== Oxylipins in pulmonary arteries of normoxic fetal sheep ==

Pulmonary arteries were taken from sheep fetuses of ewes kept near sea level, the controls for a model of chronic gestational hypoxia. The fetal lung circulation is normally constricted before birth and relies on a balance of vasodilator and vasoconstrictor mediators. Oxylipins were quantified with a targeted LC-MS/MS panel.

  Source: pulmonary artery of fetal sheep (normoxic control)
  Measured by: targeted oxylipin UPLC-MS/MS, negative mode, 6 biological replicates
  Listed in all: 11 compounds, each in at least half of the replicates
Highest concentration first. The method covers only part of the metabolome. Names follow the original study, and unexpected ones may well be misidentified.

{"molecule": "6-keto-PGF1a", "seen in": "6/6"}
{"molecule": "14-HDoHE", "seen in": "6/6"}
{"molecule": "9,10-Epoxystearic acid", "seen in": "6/6"}
{"molecule": "PGE2", "seen in": "6/6"}
{"molecule": "12-HEPE", "seen in": "6/6"}
{"molecule": "PGE3", "seen in": "6/6"}
{"molecule": "20-HETE", "seen in": "3/6"}
{"molecule": "PGE2-G", "seen in": "6/6"}
{"molecule": "LTB4", "seen in": "6/6"}
{"molecule": "PGE2-EA", "seen in": "6/6"}
{"molecule": "LTB5", "seen in": "5/6"}

The prostacyclin metabolite 6-keto-PGF1a is the most abundant oxylipin, followed by the DHA-derived 12-lipoxygenase product 14-HDoHE, 9,10-epoxystearic acid, PGE2 and the EPA-derived 12-HEPE.